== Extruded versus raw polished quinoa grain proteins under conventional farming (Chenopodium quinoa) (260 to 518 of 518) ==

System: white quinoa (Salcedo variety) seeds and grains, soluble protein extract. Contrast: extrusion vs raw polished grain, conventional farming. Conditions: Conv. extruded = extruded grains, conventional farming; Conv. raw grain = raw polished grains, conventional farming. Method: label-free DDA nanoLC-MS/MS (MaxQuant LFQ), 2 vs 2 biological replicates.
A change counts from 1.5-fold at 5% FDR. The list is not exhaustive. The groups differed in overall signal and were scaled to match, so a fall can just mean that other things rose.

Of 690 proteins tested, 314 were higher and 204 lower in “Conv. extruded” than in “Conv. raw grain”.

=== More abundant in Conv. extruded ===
Gene or accession	Protein	Fold	Same direction in
XP_021761138.1	mitochondrial import inner membrane translocase subunit Tim9	4.8×	2/2
XP_021758285.1	copper transport protein ATX1-like	4.7×	2/2
XP_021747441.1	eukaryotic translation initiation factor 5A-4-like	4.6×	2/2
XP_021749113.1	14 kDa zinc-binding protein-like	4.5×	2/2
XP_021728575.1	heterogeneous nuclear ribonucleoprotein 1	4.5×	2/2
XP_021770974.1	glutathione S-transferase DHAR3, chloroplastic-like	4.5×	2/2
XP_021769150.1	17.8 kDa class I heat shock protein-like	4.4×	2/2
XP_021756574.1	peptidyl-prolyl cis-trans isomerase E-like	4.3×	2/2
XP_021716953.1	vicilin-like antimicrobial peptides 2-2	4.3×	2/2
XP_021744588.1	10 kDa chaperonin, mitochondrial-like	4.3×	2/2
XP_021767949.1	mitochondrial import inner membrane translocase subunit Tim13-like	4.2×	2/2
XP_021750503.1	laccase-15-like	4.2×	2/2
XP_021716039.1	4-hydroxyphenylpyruvate dioxygenase-like	4.1×	2/2
XP_021762341.1	cysteine proteinase inhibitor 6-like	4×	2/2
XP_021745172.1	cytochrome b-c1 complex subunit 6-like	3.9×	2/2
XP_021749098.1	30S ribosomal protein 2, chloroplastic	3.9×	2/2
XP_021760770.1	ricin B-like lectin EULS3	3.9×	2/2
XP_021765685.1	glycine cleavage system H protein, mitochondrial	3.9×	2/2
XP_021736943.1	wound-induced basic protein-like	3.8×	2/2
XP_021716589.1	uncharacterized protein LOC110684435	3.8×	2/2
XP_021765385.1	NADH dehydrogenase [ubiquinone] 1 alpha subcomplex subunit 8-A-like	3.7×	2/2
XP_021769623.1	elongation factor 1-delta-like	3.6×	2/2
XP_021751184.1	glutaredoxin-C4-like	3.6×	2/2
XP_021721259.1	ATP synthase subunit d, mitochondrial	3.5×	2/2
XP_021747316.1	60S ribosomal protein L22-3	3.5×	2/2
XP_021766637.1	non-specific lipid-transfer protein-like	3.5×	2/2
XP_021730770.1	29 kDa ribonucleoprotein A, chloroplastic-like	3.5×	2/2
XP_021744820.1	uncharacterized protein LOC110710786	3.4×	2/2
XP_021766778.1	cysteine proteinase inhibitor 1-like	3.4×	2/2
XP_021738158.1	small heat shock protein, chloroplastic-like	3.3×	2/2
XP_021721856.1	heterogeneous nuclear ribonucleoprotein 1-like	3.2×	2/2
XP_021745974.1	L-ascorbate peroxidase, cytosolic	3.2×	2/2
XP_021769104.1	17.8 kDa class I heat shock protein-like	3.2×	2/2
XP_021775048.1	granule-bound starch synthase 1, chloroplastic/amyloplastic-like	3.2×	2/2
XP_021721762.1	oleosin 1-like	3.1×	2/2
XP_021716749.1	ferredoxin, root R-B2-like	3.1×	2/2
XP_021727941.1	NADH dehydrogenase [ubiquinone] 1 beta subcomplex subunit 7-like	3.1×	2/2
XP_021742095.1	ribosome-recycling factor, chloroplastic-like	3.1×	2/2
XP_021749838.1	28 kDa ribonucleoprotein, chloroplastic-like	3.1×	2/2
XP_021774169.1	histone deacetylase HDT1-like	3.1×	2/2
XP_021754863.1	thioredoxin M-type, chloroplastic-like isoform X2	3×	2/2
XP_021767407.1	ubiquitin-40S ribosomal protein S27a	3×	2/2
XP_021758204.1	40S ribosomal protein S26-1-like	3×	2/2
XP_021775867.1	peptidyl-prolyl cis-trans isomerase 1	3×	2/2
XP_021743656.1	heme-binding-like protein At3g10130, chloroplastic	3×	2/2
XP_021746153.1	mitochondrial outer membrane protein porin of 36 kDa	2.9×	2/2
XP_021716898.1	late embryogenesis abundant protein D-34-like	2.9×	2/2
XP_021750148.1	peroxiredoxin Q, chloroplastic	2.8×	2/2
XP_021731890.1	cytochrome c oxidase subunit 5b-1, mitochondrial-like	2.8×	2/2
XP_021760375.1	eukaryotic translation initiation factor 1A	2.8×	2/2
XP_021742272.1	probable prefoldin subunit 4	2.8×	2/2
XP_021768412.1	hsp70-Hsp90 organizing protein 3-like	2.8×	2/2
XP_021772119.1	RNA-binding protein Y14-like	2.8×	2/2
XP_021769265.1	uncharacterized protein LOC110733513	2.8×	2/2
XP_021768670.1	nitrogen regulatory protein P-II homolog	2.8×	2/2
XP_021776416.1	profilin-3-like	2.8×	2/2
XP_021715413.1	eukaryotic translation initiation factor 3 subunit G-like	2.7×	2/2
XP_021722983.1	uncharacterized protein LOC110690455	2.7×	2/2
XP_021719732.1	aspartic proteinase A2-like	2.7×	2/2
XP_021768404.1	FAM10 family protein At4g22670-like	2.7×	2/2
XP_021723219.1	non-specific lipid-transfer protein-like	2.6×	2/2
XP_021740721.1	MLP-like protein 423	2.6×	2/2
XP_021740258.1	cytochrome c oxidase subunit 6b-1-like	2.6×	2/2
XP_021740836.1	uncharacterized protein LOC110707134	2.6×	2/2
XP_021730563.1	glutaredoxin-C2-like	2.6×	2/2
XP_021771563.1	soluble inorganic pyrophosphatase 6, chloroplastic-like	2.6×	2/2
XP_021751846.1	uncharacterized protein LOC110717454	2.5×	2/2
XP_021773139.1	pathogenesis-related protein PR-4-like	2.5×	2/2
XP_021735077.1	upstream activation factor subunit UAF30-like	2.5×	2/2
XP_021772532.1	60S ribosomal protein L31	2.5×	2/2
XP_021734351.1	uncharacterized protein LOC110701070 isoform X1	2.5×	2/2
XP_021761646.1	NAP1-related protein 2-like isoform X2	2.4×	2/2
XP_021750091.1	eukaryotic translation initiation factor-like	2.4×	2/2
XP_021772759.1	calreticulin	2.3×	2/2
XP_021730387.1	desiccation-related protein PCC13-62-like	2.3×	2/2
XP_021733485.1	uncharacterized protein LOC110700278	2.3×	2/2
XP_021752594.1	cysteine proteinase inhibitor 6-like	2.3×	2/2
XP_021724682.1	nucleolin 1-like	2.3×	2/2
XP_021720407.1	17.4 kDa class III heat shock protein-like	2.2×	2/2
XP_021748317.1	desiccation protectant protein Lea14 homolog	2.2×	2/2
XP_021767645.1	40S ribosomal protein S28-2	2.2×	2/2
XP_021763544.1	ubiquitin receptor RAD23d-like	2.2×	2/2
XP_021763237.1	pathogenesis-related protein STH-21-like	2.2×	2/2
XP_021735627.1	50S ribosomal protein L31, chloroplastic	2.2×	2/2
XP_021763731.1	eukaryotic initiation factor 4A-9-like	2.2×	2/2
XP_021717724.1	proteasome subunit alpha type-5-like	2.1×	2/2
XP_021723393.1	non-specific lipid-transfer protein-like	2×	2/2
XP_021764783.1	1,4-alpha-glucan-branching enzyme 2-2, chloroplastic/amyloplastic-like isoform X1	2×	2/2
XP_021760397.1	stromal 70 kDa heat shock-related protein, chloroplastic-like	2×	2/2
XP_021764998.1	alpha-glucosidase-like	2×	2/2
XP_021776279.1	peptidyl-prolyl cis-trans isomerase FKBP12-like	1.9×	2/2
XP_021754454.1	1,4-alpha-glucan-branching enzyme 1, chloroplastic/amyloplastic-like	1.9×	2/2
XP_021771518.1	uncharacterized protein LOC110735639	1.9×	2/2
XP_021756702.1	20 kDa chaperonin, chloroplastic-like	1.9×	2/2
XP_021758810.1	thiamine thiazole synthase, chloroplastic-like	1.9×	2/2
XP_021744114.1	17.3 kDa class II heat shock protein-like	1.8×	2/2
XP_021752156.1	oleosin 1-like	1.8×	2/2
XP_021753326.1	caffeoyl-CoA O-methyltransferase 5-like	1.8×	2/2
XP_021732199.1	1,4-alpha-glucan-branching enzyme 1, chloroplastic/amyloplastic-like	1.8×	2/2
XP_021763310.1	ras GTPase-activating protein-binding protein 2-like isoform X3	1.8×	2/2
XP_021773443.1	20 kDa chaperonin, chloroplastic	1.7×	2/2
XP_021766189.1	40S ribosomal protein S19-1-like	1.7×	2/2
XP_021770181.1	legumin A-like	1.7×	2/2
XP_021728701.1	monodehydroascorbate reductase-like	1.7×	2/2
XP_021764391.1	40S ribosomal protein S29	1.7×	2/2
XP_021769094.1	18.3 kDa class I heat shock protein-like	1.7×	2/2
XP_021725516.1	FAM10 family protein At4g22670-like	1.7×	2/2
XP_021773786.1	multiple organellar RNA editing factor 8, chloroplastic/mitochondrial-like isoform X2	1.7×	2/2
XP_021747957.1	non-functional NADPH-dependent codeinone reductase 2-like	1.7×	2/2
XP_021768370.1	UBP1-associated protein 2C-like	1.7×	2/2
XP_021765144.1	membrane steroid-binding protein 2-like	1.7×	2/2
XP_021766887.1	eukaryotic translation initiation factor 2 subunit beta-like	1.7×	2/2
XP_021754732.1	protein IN2-1 homolog B-like	1.7×	2/2
XP_021738687.1	jasmonate-induced protein homolog	1.7×	2/2
XP_021730489.1	probable carboxylesterase 1	1.7×	2/2
XP_021762403.1	NADH dehydrogenase [ubiquinone] 1 alpha subcomplex subunit 6-like	1.6×	2/2
XP_021756753.1	60S ribosomal protein L37-3	1.6×	2/2
XP_021751789.1	cyanate hydratase-like	1.6×	2/2
XP_021759395.1	adenylate kinase 4-like	1.6×	2/2
XP_021753128.1	peptidyl-prolyl cis-trans isomerase 1-like	1.6×	2/2
XP_021775399.1	CBS domain-containing protein CBSX3, mitochondrial-like	1.6×	2/2
XP_021772246.1	elongation factor 1-beta 2-like	1.6×	2/2
XP_021740322.1	protein CutA, chloroplastic-like	1.6×	2/2
XP_021720280.1	uncharacterized protein LOC110687938	1.5×	2/2
XP_021764389.1	vicilin-like antimicrobial peptides 2-2	1.5×	2/2
XP_021756988.1	1-Cys peroxiredoxin-like	1.5×	2/2
XP_021752583.1	1-Cys peroxiredoxin-like	1.5×	2/2
XP_021765145.1	60S ribosomal protein L24-like	1.5×	2/2
XP_021767397.1	40S ribosomal protein S24-1	1.5×	2/2

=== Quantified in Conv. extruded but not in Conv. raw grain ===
Id	Protein name	Replicates detected
XP_021723270.1	uncharacterized protein LOC110690704	2/2
XP_021758081.1	hepatoma-derived growth factor-related protein 2-like	2/2
XP_021727997.1	50S ribosomal protein L27, chloroplastic	2/2
XP_021767182.1	uncharacterized protein LOC110731618	2/2
XP_021743598.1	28 kDa ribonucleoprotein, chloroplastic-like	2/2
XP_021769058.1	uncharacterized protein At2g39795, mitochondrial-like	2/2
XP_021754442.1	germin-like protein	2/2
XP_021724621.1	bifunctional bis(5-adenosyl)-triphosphatase/adenylylsulfatase FHIT-like isoform X2	2/2
XP_021764874.1	cytochrome b-c1 complex subunit 9-like	2/2
XP_021733615.1	iron-sulfur cluster assembly protein 1-like	2/2
XP_021768119.1	uncharacterized protein LOC110732481	2/2
XP_021772578.1	RNA polymerase II transcriptional coactivator KIWI-like isoform X1	2/2

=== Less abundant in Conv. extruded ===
Id	Description	Fold	Same direction in
XP_021720641.1	60S ribosomal protein L30	3.3×	2/2
XP_021764830.1	enolase-like	3.3×	2/2
XP_021775698.1	14-3-3-like protein D	3.3×	2/2
XP_021761871.1	alanine aminotransferase 2-like	3.3×	2/2
XP_021743770.1	actin-7-like	3.3×	2/2
XP_021775945.1	enoyl-[acyl-carrier-protein] reductase	3.2×	2/2
XP_021724985.1	isoamylase 1, chloroplastic-like	3.2×	2/2
XP_021767393.1	40S ribosomal protein S4-3	3.1×	2/2
XP_021733126.1	phosphoglucomutase, cytoplasmic-like	3.1×	2/2
XP_021718313.1	ketol-acid reductoisomerase, chloroplastic-like	3×	2/2
XP_021768906.1	cell division cycle protein 48 homolog	3×	2/2
XP_021716389.1	poly	3×	2/2
XP_021775423.1	glutathione S-transferase-like	3×	2/2
XP_021725179.1	chaperonin CPN60, mitochondrial-like	3×	2/2
XP_021762430.1	chalcone synthase-like	3×	2/2
XP_021766478.1	ruBisCO large subunit-binding protein subunit alpha-like	3×	2/2
XP_021764126.1	60S ribosomal protein L35 isoform X2	3×	2/2
XP_021760971.1	aldose reductase-like	2.9×	2/2
XP_021764564.1	NADH-cytochrome b5 reductase-like protein	2.9×	2/2
XP_021766842.1	60S ribosomal protein L15-2	2.9×	2/2
XP_021739265.1	ATP synthase subunit O, mitochondrial-like	2.8×	2/2
XP_021739824.1	adenosine kinase 2-like	2.8×	2/2
XP_021761282.1	calnexin homolog	2.8×	2/2
XP_021743370.1	60S ribosomal protein L13a-3	2.8×	2/2
XP_021760790.1	26S proteasome regulatory subunit 10B homolog A	2.8×	2/2
XP_021762421.1	40S ribosomal protein S27-2	2.7×	2/2
XP_021763910.1	60S ribosomal protein L18a-2	2.7×	2/2
XP_021720572.1	T-complex protein 1 subunit zeta 1-like	2.7×	2/2
XP_021775249.1	GDSL esterase/lipase At1g71250	2.6×	2/2
XP_021738005.1	GTP-binding nuclear protein Ran-3	2.6×	2/2
XP_021720754.1	probable glutathione S-transferase	2.5×	2/2
XP_021762826.1	elongation factor TuA, chloroplastic-like	2.5×	2/2
XP_021755292.1	protein IN2-1 homolog B-like	2.5×	2/2
XP_021755108.1	40S ribosomal protein S7-like	2.5×	2/2
XP_021737072.1	uncharacterized protein LOC110703600	2.5×	2/2
XP_021737396.1	proteasome subunit alpha type-4	2.5×	2/2
XP_021732234.1	uncharacterized protein LOC110699051	2.5×	2/2
XP_021735595.1	glucose-1-phosphate adenylyltransferase large subunit, chloroplastic/amyloplastic	2.5×	2/2
XP_021714919.1	heat shock cognate 70 kDa protein 2-like	2.4×	2/2
XP_021722807.1	phosphoglycerate kinase, chloroplastic-like	2.4×	2/2
XP_021771015.1	isocitrate dehydrogenase	2.4×	2/2
XP_021752306.1	60S ribosomal protein L14-2-like	2.4×	2/2
XP_021730326.1	universal stress protein PHOS32	2.4×	2/2
XP_021721911.1	13S globulin seed storage protein 1-like	2.4×	2/2
XP_021761960.1	3-ketoacyl-CoA thiolase 2, peroxisomal-like	2.4×	2/2
XP_021746783.1	ribonuclease 1-like	2.3×	2/2
XP_021743646.1	14-3-3 protein 10-like	2.3×	2/2
XP_021738963.1	eukaryotic initiation factor 4A-9-like	2.3×	2/2
XP_021765249.1	oil body-associated protein 2A-like	2.3×	2/2
XP_021754824.1	stem-specific protein TSJT1-like	2.3×	2/2
XP_021769805.1	aspartic proteinase A1-like	2.3×	2/2
XP_021765383.1	40S ribosomal protein S13-like	2.3×	2/2
XP_021746728.1	T-complex protein 1 subunit epsilon isoform X2	2.3×	2/2
XP_021769155.1	60S acidic ribosomal protein P0-like	2.2×	2/2
XP_021775345.1	SKP1-like protein 1A	2.2×	2/2
XP_021756286.1	transketolase, chloroplastic-like	2.2×	2/2
XP_021749337.1	oil body-associated protein 2A-like	2.2×	2/2
XP_021720934.1	11S globulin seed storage protein 2-like	2.2×	2/2
XP_021754412.1	14-3-3-like protein	2.2×	2/2
XP_021757708.1	26S proteasome non-ATPase regulatory subunit 8 homolog A-like	2.2×	2/2
XP_021725269.1	ATP-dependent Clp protease ATP-binding subunit CLPT1, chloroplastic-like isoform X2	2.2×	2/2
XP_021773050.1	60S ribosomal protein L36-2-like	2.2×	2/2
XP_021750000.1	40S ribosomal protein S3-3-like	2.2×	2/2
XP_021763920.1	malate dehydrogenase, chloroplastic-like	2.2×	2/2
XP_021776171.1	60S ribosomal protein L8-1	2.2×	2/2
XP_021764798.1	fructose-bisphosphate aldolase, cytoplasmic isozyme	2.2×	2/2
XP_021736301.1	glyceraldehyde-3-phosphate dehydrogenase-like	2.1×	2/2
XP_021762713.1	vicilin-like antimicrobial peptides 2-1	2.1×	2/2
XP_021757321.1	tubulin alpha-1 chain	2.1×	2/2
XP_021773311.1	60S ribosomal protein L12-1	2.1×	2/2
XP_021764738.1	60S ribosomal protein L10a	2.1×	2/2
XP_021713619.1	UTP--glucose-1-phosphate uridylyltransferase	2×	2/2
XP_021715650.1	putative phosphatidylglycerol/phosphatidylinositol transfer protein DDB_G0282179	2×	2/2
XP_021737787.1	probable 6-phosphogluconolactonase 4, chloroplastic	2×	2/2
XP_021720193.1	protein-L-isoaspartate O-methyltransferase-like	2×	2/2
XP_021716177.1	osmotin-like protein	2×	2/2
XP_021773485.1	40S ribosomal protein S17-like	2×	2/2
XP_021725001.1	60S ribosomal protein L5	1.9×	2/2
XP_021729710.1	glutathione S-transferase DHAR2-like	1.9×	2/2
XP_021765205.1	sorbitol dehydrogenase-like	1.9×	2/2
XP_021770354.1	60S ribosomal protein L21-1	1.9×	2/2
XP_021737719.1	peroxidase 12-like	1.9×	2/2
XP_021739367.1	aspartate aminotransferase, chloroplastic-like	1.9×	2/2
XP_021737783.1	pyruvate kinase 1, cytosolic-like isoform X2	1.9×	2/2
XP_021768314.1	V-type proton ATPase subunit B 2	1.9×	2/2
XP_021763297.1	60S ribosomal protein L23	1.9×	2/2
XP_021756255.1	proteasome subunit beta type-1	1.8×	2/2
XP_021737286.1	argininosuccinate synthase, chloroplastic-like	1.8×	2/2
XP_021772331.1	putative 4-hydroxy-4-methyl-2-oxoglutarate aldolase 2	1.8×	2/2
XP_021736162.1	60S ribosomal protein L27-2-like	1.8×	2/2
XP_021758843.1	tryptophan synthase beta chain 1-like	1.8×	2/2
XP_021756788.1	60S ribosomal protein L32-1	1.8×	2/2
XP_021764094.1	phosphoglycerate kinase 3, cytosolic-like	1.8×	2/2
XP_021714916.1	probable mediator of RNA polymerase II transcription subunit 37c	1.8×	2/2
XP_021774914.1	alpha-amylase-like	1.8×	2/2
XP_021718417.1	alpha-1,4 glucan phosphorylase L-2 isozyme, chloroplastic/amyloplastic-like isoform X2	1.8×	2/2
XP_021766528.1	40S ribosomal protein S14-2	1.8×	2/2
XP_021769657.1	ferritin, chloroplastic-like	1.7×	2/2
XP_021746142.1	glucose-1-phosphate adenylyltransferase small subunit, chloroplastic/amyloplastic-like	1.7×	2/2
XP_021746531.1	60S ribosomal protein L27a-3-like	1.7×	2/2
XP_021766866.1	putative lactoylglutathione lyase	1.7×	2/2
XP_021732018.1	peroxiredoxin-2B-like	1.7×	2/2
XP_021720893.1	osmotin-like protein	1.7×	2/2
XP_021750597.1	protein synthesis inhibitor PD-S2-like	1.7×	2/2
XP_021762175.1	leucine aminopeptidase 1-like	1.7×	2/2
XP_021776494.1	glucose-1-phosphate adenylyltransferase small subunit, chloroplastic/amyloplastic	1.7×	2/2
XP_021746518.1	proteasome subunit beta type-5	1.7×	2/2
XP_021763118.1	glutathione S-transferase-like	1.7×	2/2
XP_021743068.1	stromal 70 kDa heat shock-related protein, chloroplastic	1.7×	2/2
XP_021758142.1	uncharacterized protein LOC110723137	1.7×	2/2
XP_021746313.1	probable phospholipid hydroperoxide glutathione peroxidase isoform X2	1.6×	2/2
XP_021746256.1	protein disulfide isomerase-like 1-4	1.6×	2/2
XP_021736181.1	uncharacterized protein LOC110702748	1.6×	2/2
XP_021717542.1	uncharacterized protein LOC110685341	1.6×	2/2
XP_021764293.1	40S ribosomal protein S15-4-like	1.6×	2/2
XP_021718317.1	heat shock protein 90-5, chloroplastic-like	1.6×	2/2
XP_021737441.1	glutamate-1-semialdehyde 2,1-aminomutase, chloroplastic-like	1.6×	2/2
XP_021774970.1	luminal-binding protein	1.5×	2/2